# wbbJ Putative lipopolysaccharide biosynthesis O-acetyl transferase WbbJ in Escherichia coli [P37750]

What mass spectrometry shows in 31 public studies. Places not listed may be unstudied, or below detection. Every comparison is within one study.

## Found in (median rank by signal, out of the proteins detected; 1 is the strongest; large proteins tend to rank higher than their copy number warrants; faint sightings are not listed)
cultured cells (Escherichia coli with Escherichia virus T7) — no. 970 of 2700 (1 study)
cultured cells — no. 1100 of 2100 (18 studies, middle half 1000 to 1200)
biofilm — no. 1200 of 2100 (2 studies, 1100 to 1400)
cultured cells (Escherichia coli with Escherichia phage hildybeyeler) — no. 1500 of 2400 (1 study)

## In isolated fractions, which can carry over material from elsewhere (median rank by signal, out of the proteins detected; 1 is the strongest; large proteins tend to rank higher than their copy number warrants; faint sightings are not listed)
cultured cells, membrane vesicles, gradient fraction 4 — no. 180 of 2000 (1 study)
cultured cells, membrane vesicles, gradient fraction 3 — no. 210 of 1600 (1 study)
cultured cells, membrane vesicles, gradient fraction 5 — no. 230 of 2000 (1 study)
cultured cells, membrane vesicles, gradient fraction 2 — no. 170 of 760 (1 study)
cultured cells, membrane vesicles, gradient fraction 6 — no. 300 of 2000 (1 study)
cultured cells, insoluble fraction — no. 350 of 1900 (1 study)
cultured cells, membranes — no. 370 of 2000 (1 study)
cultured cells, membrane vesicles, gradient fraction 7 — no. 420 of 2000 (1 study)
cultured cells, membrane vesicles, gradient fraction 11 — no. 480 of 1900 (1 study)
cultured cells, membrane vesicles, gradient fraction 8 — no. 580 of 2000 (1 study)

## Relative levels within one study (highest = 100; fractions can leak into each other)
fractions of cultured cells: membrane vesicles, gradient fraction 4 100, membrane vesicles, gradient fraction 3 80, membrane vesicles, gradient fraction 5 77, membrane vesicles, gradient fraction 6 57, down to membrane vesicles 25
fractions of cultured cells: Tris/Triton X-100-soluble fraction 100, Tris/SDS-soluble fraction 52

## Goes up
Escherichia coli W3110 Δrha cells carrying a rhamnose-inducible expression vector, grown in LB; periplasmic hGH production (DsbA signal peptide) vs empty vector: 1.6x (n=3)
Escherichia coli W3110 Δrha cells carrying a rhamnose-inducible expression vector, grown in LB; periplasmic hGH production (OmpA signal peptide) vs empty vector: 1.9x (n=3)
Escherichia coli K-12 MG1655 cells grown in MOPS glucose minimal medium; aerobic vs anaerobic growth, wild type: 2x (n=3)
Escherichia coli K-12 cells growing in LB; 90 min outgrowth vs stationary phase (0 min): 5.5x (n=2)
Escherichia coli K-12 MG1655 cells grown in Gutnick minimal medium and nitrogen-starved for 24 h; hfq deletion vs wild type: 1.7x (n=3)

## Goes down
Escherichia coli K-12 cells; editing-deficient IleRS vs wild-type IleRS, both with clpB deletion and valine added: quantified only in wt Val (n=4)
Escherichia coli K-12 cells; valine added vs no addition, editing-deficient IleRS: quantified only in ed blank (n=4)
Escherichia coli K-12 cells; norvaline added vs no addition, editing-deficient IleRS: quantified only in ed blank (n=4)
OOPS interphase (protein-RNA adducts) from UV-cross-linked Escherichia coli K-12 DH5α cells grown in M9LB medium; exponential phase vs lag phase: 1.5x (n=3)
OOPS interphase (protein-RNA adducts) from UV-cross-linked Escherichia coli K-12 DH5α cells grown in M9LB medium; early stationary phase vs exponential phase: 1.5x (n=3)
Escherichia coli BW25113 cells grown in Mueller Hinton broth, exponential phase; tolC ybjP double deletion vs wild type, exponential phase: 1.6x (n=3)

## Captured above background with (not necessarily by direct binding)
anti-FLAG pull-downs of peptidisc-reconstituted membrane proteome from Escherichia coli K-12 cells; SecY-SPA pull-down vs control pull-down: quantified only in SecY bait (n=3)
probe-labelled proteins enriched from live Escherichia coli K12 ΔpdxJ cells; PL5 probe enrichment vs DMSO: quantified only in PL5 (n=3)
probe-labelled proteins enriched from live Escherichia coli K12 ΔpdxJ cells; PL6 probe enrichment vs DMSO: quantified only in PL6 (n=3)
probe-labelled proteins enriched from live Escherichia coli K12 ΔpdxJ cells; PL7 probe enrichment vs DMSO: quantified only in PL7 (n=3)
probe-labelled proteins enriched from live Escherichia coli K12 ΔpdxJ cells; PL8 probe enrichment vs DMSO: quantified only in PL8 (n=3)
photoaffinity probe streptavidin pull-downs from Escherichia coli K-12 lysate; phosphohistidine analog probe pull-down vs methyl control probe pull-down: 9.3x (n=3)

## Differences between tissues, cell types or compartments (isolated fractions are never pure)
Escherichia coli K-12 MG1655 cells grown in LB to early stationary phase; Tris/Triton X-100-soluble fraction vs Tris-soluble fraction: quantified only in Triton-soluble (n=3)
Escherichia coli K-12 MG1655 cells grown in LB to early stationary phase; Tris/SDS-soluble fraction vs Tris-soluble fraction: quantified only in SDS-soluble (n=3)